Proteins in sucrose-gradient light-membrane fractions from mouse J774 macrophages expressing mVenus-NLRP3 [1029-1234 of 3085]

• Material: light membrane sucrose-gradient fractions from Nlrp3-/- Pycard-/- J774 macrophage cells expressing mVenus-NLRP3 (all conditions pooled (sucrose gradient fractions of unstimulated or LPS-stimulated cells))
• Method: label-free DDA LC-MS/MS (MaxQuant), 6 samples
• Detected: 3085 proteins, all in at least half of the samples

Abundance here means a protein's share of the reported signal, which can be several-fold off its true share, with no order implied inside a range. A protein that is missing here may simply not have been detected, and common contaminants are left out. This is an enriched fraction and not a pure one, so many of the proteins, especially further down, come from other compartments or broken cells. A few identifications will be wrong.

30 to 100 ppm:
• 5730455P16Rik – Protein Njmu-R1
• Acox1 – Peroxisomal acyl-coenzyme A oxidase 1	known location: peroxisome
• Acsl3 – Fatty acid CoA ligase Acsl3	known location: mitochondrion and peroxisome
• Actn1 – Alpha-actinin-1	known location: cytoplasm and cytoskeleton
• Afg2a – ATPase family gene 2 protein homolog A	known location: cytoplasm and mitochondrion
• Alcam – CD166 antigen	known location: cell membrane and cell projection
• Aldh3a2 – Aldehyde dehydrogenase family 3 member A2	known location: membrane and microsome membrane
• Alg5 – Dolichyl-phosphate beta-glucosyltransferase	known location: endoplasmic reticulum
• Amfr – E3 ubiquitin-protein ligase AMFR	known location: endoplasmic reticulum
• Ankhd1 – Ankyrin repeat and KH domain containing 1
• Ap1g1 – AP-1 complex subunit gamma-1	known location: Golgi and cytoplasmic vesicle
• Ap3b1 – AP-3 complex subunit beta-1	known location: cytoplasmic vesicle and clathrin-coated vesicle membrane
• App – Amyloid-beta precursor protein	known location: cell membrane and membrane
• Arhgap10 – Rho GTPase-activating protein 10	known location: cytoplasm and perinuclear region
• Arhgef10l – Rho guanine nucleotide exchange factor 10-like protein	known location: cytoplasm
• Arhgef6 – Rho guanine nucleotide exchange factor 6	known location: cell projection and lamellipodium
• Arhgef7 – Rho guanine nucleotide exchange factor 7	known location: cell junction and focal adhesion
• Arpc3 – Actin-related protein 2/3 complex subunit 3	known location: cytoplasm and cytoskeleton
• Atad1 – Outer mitochondrial transmembrane helix translocase	known location: mitochondrion and peroxisome
• Bzw2 – eIF5-mimic protein 1	known location: cytoplasm
• C5ar1 – C5a anaphylatoxin chemotactic receptor 1	known location: cell membrane and cytoplasmic vesicle
• Cacybp – Calcyclin-binding protein	known location: nucleus and cytoplasm
• Ccdc47 – PAT complex subunit CCDC47	known location: endoplasmic reticulum and rough endoplasmic reticulum membrane
• Cdipt – CDP-diacylglycerol--inositol 3-phosphatidyltransferase	known location: endoplasmic reticulum and cell membrane
• Cfp – Properdin	known location: secreted
• Cherp – Calcium homeostasis endoplasmic reticulum protein	known location: cytoplasm and perinuclear region
• Chp1 – Calcineurin B homologous protein 1	known location: nucleus and cytoplasm
• Ckb – Creatine kinase B-type	known location: cytoplasm and cytosol
• Clint1 – Clathrin interactor 1	known location: cytoplasm and perinuclear region
• Clip2 – CAP-Gly domain-containing linker protein 2	known location: cytoplasm and cytoskeleton
• Cnpy3 – Protein canopy homolog 3	known location: endoplasmic reticulum
• Cox4i1 – Cytochrome c oxidase subunit 4 isoform 1, mitochondrial	known location: mitochondrion
• Cpd – Carboxypeptidase D	known location: cell membrane
• Creg1 – Protein CREG1	known location: secreted
• Csnk1d – Casein kinase I isoform delta	known location: cytoplasm and nucleus
• Cstf2 – Cleavage stimulation factor subunit 2	known location: nucleus
• Cstf3 – Cleavage stimulation factor subunit 3	known location: nucleus
• Ctnnbl1 – Beta-catenin-like protein 1	known location: nucleus
• Ctsc – Dipeptidyl peptidase 1	known location: lysosome
• Ctsl – Procathepsin L	known location: lysosome and apical cell membrane
• Cyb5b – Cytochrome b5 type B	known location: mitochondrion
• Cyb5r1 – NADH-cytochrome b5 reductase 1	known location: membrane
• Cyc1 – Cytochrome c1, heme protein, mitochondrial	known location: mitochondrion
• Cyp20a1 – Cytochrome P450 20A1	known location: membrane
• Cyrib – CYFIP-related Rac1 interactor B	known location: membrane and mitochondrion
• Daglb – Diacylglycerol lipase-beta	known location: cell membrane
• Decr2 – Peroxisomal 2,4-dienoyl-CoA reductase [(3E)-enoyl-CoA-producing]	known location: peroxisome
• Dhcr7 – 7-dehydrocholesterol reductase	known location: endoplasmic reticulum
• Dhrs9 – Dehydrogenase/reductase SDR family member 9	known location: microsome membrane and endoplasmic reticulum
• Dhx30 – ATP-dependent RNA helicase DHX30	known location: cytoplasm and mitochondrion
• Diaph1 – Protein diaphanous homolog 1	known location: cell membrane and cell projection
• Dkc1 – H/ACA ribonucleoprotein complex subunit DKC1	known location: nucleus and nucleolus
• Dlst – Dihydrolipoyllysine-residue succinyltransferase component of 2-oxoglutarate dehydrogenase complex, mitochondrial	known location: mitochondrion and nucleus
• Dpm3 – Dolichol-phosphate mannosyltransferase subunit 3	known location: endoplasmic reticulum
• Dus3l – tRNA-dihydrouridine(47) synthase [NAD(P)(+)]-like
• Dusp12 – Dual specificity protein phosphatase 12	known location: nucleus and cytoplasm
• Dync1li2 – Cytoplasmic dynein 1 light intermediate chain 2	known location: cytoplasm and cytoskeleton
• Edc3 – Enhancer of mRNA-decapping protein 3	known location: cytoplasm and p-body
• Eefsec – Selenocysteine-specific elongation factor	known location: cytoplasm and nucleus
• Efhd2 – EF-hand domain-containing protein D2	known location: membrane raft
• Eif2b4 – Translation initiation factor eIF2B subunit delta	known location: cytoplasm and cytosol
• Elp3 – Elongator complex protein 3	known location: cytoplasm and nucleus
• Ercc2 – General transcription and DNA repair factor IIH helicase subunit XPD	known location: nucleus and cytoplasm
• Erlin1 – Erlin-1	known location: endoplasmic reticulum
• Exoc4 – Exocyst complex component 4	known location: midbody and midbody ring
• Exosc3 – Exosome complex component RRP40	known location: cytoplasm and nucleus
• Exosc6 – Exosome complex component MTR3	known location: cytoplasm and nucleus
• Focad – Focadhesin	known location: cell junction and focal adhesion
• Ftl1 – Ferritin light chain 1	known location: cytoplasm and cytoplasmic vesicle
• Fxr2 – RNA-binding protein FXR2	known location: cytoplasm and cytoplasmic ribonucleoprotein granule
• Fyb1 – FYN-binding protein 1	known location: cytoplasm and nucleus
• G6pdx – Glucose-6-phosphate 1-dehydrogenase X	known location: cytoplasm and cytosol
• Gpaa1 – GPI-anchor transamidase component GPAA1	known location: endoplasmic reticulum
• Gpsm3 – G-protein-signaling modulator 3	known location: cytoplasm
• Gspt1 – Eukaryotic peptide chain release factor GTP-binding subunit ERF3A
• Gtf2b – Transcription initiation factor IIB	known location: nucleus and chromosome
• Hnrnpr – Heterogeneous nuclear ribonucleoprotein Q
• Hpcal1/Hpca – Hippocalcin-like protein 1	known location: membrane
• Hspd1 – 60 kDa heat shock protein, mitochondrial	known location: mitochondrion
• Ibtk – Inhibitor of Bruton tyrosine kinase	known location: cytoplasm and membrane
• Ilk – Scaffold protein ILK	known location: cell junction and focal adhesion
• Ints3 – Integrator complex subunit 3	known location: nucleus and cytoplasm
• Itpr1 – Inositol 1,4,5-trisphosphate-gated calcium channel ITPR1	known location: endoplasmic reticulum and cytoplasmic vesicle
• Jup – Junction plakoglobin	known location: cell junction and adherens junction
• Kdelr2 – ER lumen protein-retaining receptor 2	known location: endoplasmic reticulum and Golgi
• Kpna2 – Importin subunit alpha-1	known location: cytoplasm and nucleus
• Kras – GTPase KRas	known location: cell membrane and endomembrane system
• Larp4 – La-related protein 4	known location: cytoplasm and stress granule
• Lgals3bp – Galectin-3-binding protein	known location: secreted and extracellular space
• Lmf1 – Lipase maturation factor 1	known location: endoplasmic reticulum
• Lmnb1 – Lamin-B1	known location: nucleus
• Lpcat2 – Lysophosphatidylcholine acyltransferase 2	known location: endoplasmic reticulum and Golgi
• Lyn – Tyrosine-protein kinase Lyn	known location: cell membrane and nucleus
• Magt1 – Dolichyl-diphosphooligosaccharide--protein glycosyltransferase subunit MAGT1	known location: cell membrane and endoplasmic reticulum
• Man2a1 – Alpha-mannosidase 2	known location: Golgi
• Map2k1 – Dual specificity mitogen-activated protein kinase kinase 1	known location: cytoplasm and cytoskeleton
• Map3k20 – Mitogen-activated protein kinase kinase kinase 20	known location: cytoplasm and nucleus
• Mcrip1 – Mapk-regulated corepressor-interacting protein 1	known location: nucleus and cytoplasm
• Mesd – LRP chaperone MESD	known location: endoplasmic reticulum
• Mmp12 – Macrophage metalloelastase	known location: secreted and extracellular space
• Mospd2 – Motile sperm domain-containing protein 2	known location: endoplasmic reticulum
• Mpp1 – 55 kDa erythrocyte membrane protein	known location: cell membrane and cell projection
• Mrto4 – mRNA turnover protein 4 homolog	known location: nucleus and nucleolus
• Myadm – Myeloid-associated differentiation marker	known location: membrane
• Myl12b/Myl9 – Myosin regulatory light chain 12B
• Myo1g – Unconventional myosin-Ig	known location: cell membrane and cell projection
• Naa11 – N-alpha-acetyltransferase 11	known location: cytoplasm and nucleus
• Naa38 – N-alpha-acetyltransferase 38, NatC auxiliary subunit	known location: cytoplasm and nucleus
• Ncapg – Non-SMC condensin I complex, subunit G
• Ncaph – Condensin complex subunit 2	known location: nucleus and cytoplasm
• Ncf1 – Neutrophil cytosol factor 1	known location: cytoplasm and cytosol
• Nedd1 – Protein NEDD1	known location: cytoplasm and cytoskeleton
• Nemf – Ribosome quality control complex subunit NEMF	known location: cytoplasm and cytosol
• Nfkb1 – Nuclear factor NF-kappa-B p105 subunit	known location: cytoplasm and nucleus
• Nucb1 – Nucleobindin-1	known location: Golgi and cytoplasm
• Nucb2 – Nucleobindin-2	known location: cytoplasm and perikaryon
• Numa1 – Nuclear mitotic apparatus protein 1	known location: nucleus and nucleoplasm
• Nup205 – Nucleoporin 205
• Nup93 – Nuclear pore complex protein Nup93	known location: nucleus and nuclear pore complex
• Ogdh – 2-oxoglutarate dehydrogenase complex component E1	known location: mitochondrion and nucleus
• P4ha1 – Prolyl 4-hydroxylase subunit alpha-1	known location: endoplasmic reticulum
• Pafah1b1 – Platelet-activating factor acetylhydrolase IB subunit beta	known location: cytoplasm and cytoskeleton
• Pex14 – Peroxisomal membrane protein PEX14	known location: peroxisome
• Phf5a – PHD finger-like domain-containing protein 5A	known location: nucleus
• Phyh – Phytanoyl-CoA dioxygenase, peroxisomal	known location: peroxisome
• Pigk – GPI-anchor transamidase	known location: endoplasmic reticulum
• Plcl2/Plcl1 – Inactive phospholipase C-like protein 2	known location: cytoplasm
• Plin3 – Perilipin-3	known location: lipid droplet and endosome membrane
• Poglut2 – Protein O-glucosyltransferase 2	known location: endoplasmic reticulum
• Ppp1r21 – Protein phosphatase 1 regulatory subunit 21	known location: early endosome
• Ppp2ca/Ppp2cb – Serine/threonine-protein phosphatase 2A catalytic subunit alpha isoform	known location: cytoplasm and nucleus
• Prkacb – cAMP-dependent protein kinase catalytic subunit beta	known location: cytoplasm and cell membrane
• Prpf3 – U4/U6 small nuclear ribonucleoprotein Prp3	known location: nucleus
• Prpsap2 – Phosphoribosyl pyrophosphate synthase-associated protein 2
• Psma6 – Proteasome subunit alpha type-6	known location: cytoplasm and nucleus
• Psmb2 – Proteasome subunit beta type-2	known location: cytoplasm and nucleus
• Psmb8 – Proteasome subunit beta type-8	known location: cytoplasm and nucleus
• Pym1 – Partner of Y14 and mago	known location: cytoplasm and nucleus
• Qki – KH domain-containing RNA-binding protein QKI	known location: cytoplasm and nucleus
• Rab3gap1 – Rab3 GTPase-activating protein catalytic subunit	known location: cytoplasm and endoplasmic reticulum
• Rab5a – Ras-related protein Rab-5A	known location: cell membrane and early endosome membrane
• Rac2 – Ras-related C3 botulinum toxin substrate 2	known location: cytoplasm and membrane
• Rasa3 – Ras GTPase-activating protein 3
• Rbm25 – RNA-binding protein 25	known location: nucleus and cytoplasm
• Rbm39 – RNA-binding protein 39	known location: nucleus
• Rbmxl1/Rbmx – RNA binding motif protein, X-linked-like-1	known location: nucleus
• Rc3h1 – Roquin-1	known location: cytoplasm and p-body
• Rdx – Radixin	known location: cell membrane and cytoplasm
• Rer1 – Protein RER1	known location: Golgi
• Retreg1 – Reticulophagy regulator 1	known location: Golgi and endoplasmic reticulum
• Rnh1 – Ribonuclease inhibitor	known location: cytoplasm and nucleus
• Rpp30 – Ribonuclease P protein subunit p30	known location: nucleus and nucleolus
• Rps6ka1 – Ribosomal protein S6 kinase alpha-1	known location: nucleus and cytoplasm
• Rrp12 – RRP12-like protein	known location: nucleus and nucleolus
• Sarnp – SAP domain-containing ribonucleoprotein	known location: nucleus
• Sbf1 – Myotubularin-related protein 5	known location: cytoplasm and perinuclear region
• Sec23ip – SEC23-interacting protein	known location: cytoplasmic vesicle and copii-coated vesicle membrane
• Septin11 – Septin-11	known location: cytoplasm and cytoskeleton
• Sf3b4 – Splicing factor 3B subunit 4	known location: nucleus
• Sf3b6 – Splicing factor 3B subunit 6	known location: nucleus
• Slc12a4 – Solute carrier family 12 member 4	known location: cell membrane
• Slc16a1 – Monocarboxylate transporter 1	known location: cell membrane and basolateral cell membrane
• Slc25a3 – Solute carrier family 25 member 3	known location: mitochondrion
• Slc27a4 – Long-chain fatty acid transport protein 4	known location: endoplasmic reticulum
• Slc2a6 – Solute carrier family 2, facilitated glucose transporter member 6	known location: lysosome
• Slc35b1 – Solute carrier family 35 member B1	known location: endoplasmic reticulum
• Slc38a2 – Sodium-coupled neutral amino acid symporter 2	known location: cell membrane
• Smg8 – Nonsense-mediated mRNA decay factor SMG8
• Smpdl3b – Acid sphingomyelinase-like phosphodiesterase 3b	known location: secreted and cell membrane
• Snx18 – Sorting nexin-18	known location: endomembrane system and endosome membrane
• Spn – Leukosialin	known location: membrane and cell projection
• Ssrp1 – FACT complex subunit SSRP1	known location: nucleus and chromosome
• Supt16h – FACT complex subunit SPT16	known location: nucleus and chromosome
• Swap70 – Switch-associated protein 70	known location: cytoplasm and cell membrane
• Sypl1 – Synaptophysin-like protein 1	known location: cytoplasmic vesicle membrane and melanosome
• Tanc1 – Protein TANC1	known location: postsynaptic density
• Tbc1d5 – TBC1 domain family member 5	known location: endosome membrane and cytoplasmic vesicle
• Tex10 – Testis-expressed protein 10	known location: nucleus and nucleolus
• Thrap3 – Thyroid hormone receptor-associated protein 3	known location: nucleus and nucleoplasm
• Tm9sf3 – Transmembrane 9 superfamily member 3	known location: membrane
• Tmed5 – Transmembrane emp24 domain-containing protein 5	known location: endoplasmic reticulum and Golgi
• Tmem106a – Transmembrane protein 106A	known location: cell membrane
• Tmem205 – Transmembrane protein 205	known location: membrane
• Tmem214 – Transmembrane protein 214	known location: endoplasmic reticulum
• Top3b – DNA topoisomerase 3-beta-1
• Tpd52 – Tumor protein D52
• Tpt1 – Translationally-controlled tumor protein	known location: cytoplasm
• Tsn – Translin	known location: cytoplasm and nucleus
• Ubr4 – E3 ubiquitin-protein ligase UBR4	known location: cytoplasm and cytoskeleton
• Ufl1 – E3 UFM1-protein ligase 1	known location: endoplasmic reticulum and cytoplasm
• Uso1 – General vesicular transport factor p115	known location: cytoplasm and cytosol
• Vasp – Vasodilator-stimulated phosphoprotein	known location: cytoplasm and cytoskeleton
• Vdac3 – Non-selective voltage-gated ion channel VDAC3	known location: mitochondrion and membrane
• Vps11 – Vacuolar protein sorting-associated protein 11 homolog	known location: late endosome membrane and lysosome
• Vps35l – VPS35 endosomal protein-sorting factor-like	known location: membrane and endosome
• Vps39 – Vam6/Vps39-like protein	known location: cytoplasm and lysosome
• Vps45 – Vacuolar protein sorting-associated protein 45	known location: Golgi and endosome membrane
• Washc2 – WASH complex subunit 2	known location: early endosome membrane and cell membrane
• Wdr26 – WD repeat-containing protein 26
• Xrcc6 – X-ray repair cross-complementing protein 6	known location: nucleus and chromosome
• Xrn1 – 5'-3' exoribonuclease 1	known location: cytoplasm
• Yars1 – Tyrosine--tRNA ligase, cytoplasmic	known location: cytoplasm and nucleus
• Yipf5 – Protein YIPF5	known location: Golgi and cytoplasmic vesicle
• Zc3h4 – Zinc finger CCCH domain-containing protein 4	known location: chromosome
• Zcchc8 – Zinc finger CCHC domain-containing protein 8	known location: nucleus and nucleoplasm
• Znfx1 – NFX1-type zinc finger-containing protein 1	known location: mitochondrion and cytoplasm